Drosophila melanogaster Nop56, Nucleolar protein 56

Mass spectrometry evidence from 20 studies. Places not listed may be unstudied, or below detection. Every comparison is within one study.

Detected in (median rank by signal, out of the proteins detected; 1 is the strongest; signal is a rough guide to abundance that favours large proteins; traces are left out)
- S2 cells | rank 320 of 1400 (1 study)
- S2 cells (Drosophila melanogaster with Cricket paralysis virus) | rank 330 of 1400 (1 study)
- S2R+ cells | rank 950 of 4200 (1 study)
- midgut | rank 740 of 2400 (1 study)
- male accessory gland | rank 610 of 1500 (1 study)
- prepupa | rank 1600 of 6900 (1 study)
- whole body | rank 1400 of 4900 (2 studies, 960 to 1800)
- embryo | rank 810 of 1600 (1 study)
- larva | rank 1900 of 5100 (2 studies, 1700 to 2100)
- head | rank 1900 of 5300 (3 studies, 1800 to 2200)
- testis | rank 2400 of 5700 (1 study)

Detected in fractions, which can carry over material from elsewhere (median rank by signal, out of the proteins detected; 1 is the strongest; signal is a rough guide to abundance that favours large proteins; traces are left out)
- Kc167 cells, nucleus | rank 81 of 3600 (1 study)
- embryo, nuclear matrix | rank 56 of 1300 (1 study)
- L2-4 cells, chromatin | rank 110 of 3400 (1 study)
- embryo, nucleus | rank 110 of 3600 (1 study)
- L2-4 cells, soluble nuclear extract | rank 190 of 3800 (1 study)
- L2-4 cells, final pellet | rank 200 of 3300 (1 study)
- L2-4 cells, membranes | rank 480 of 3900 (1 study)
- L2-4 cells, cytoplasm | rank 570 of 3300 (1 study)
- S2 cells, lipid droplets | rank 980 of 4100 (1 study)

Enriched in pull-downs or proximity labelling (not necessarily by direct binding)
- Nxf2-HA pull-down vs untagged control — anti-HA pull-downs from Drosophila melanogaster — 7x (n=2)
- UV crosslinked vs non-crosslinked — oligo-dT polyA+ RNA pull-downs from Drosophila S2 cells — 7.9x (n=3)
- formaldehyde crosslinked vs non-crosslinked — oligo-dT polyA+ RNA pull-downs from Drosophila S2 cells — 7.1x (n=3)
- SmD3::HA pull-down vs no-tag control — anti-HA pull-downs from wing imaginal discs of third-instar Drosophila melanogaster larvae — 2.2x (n=4)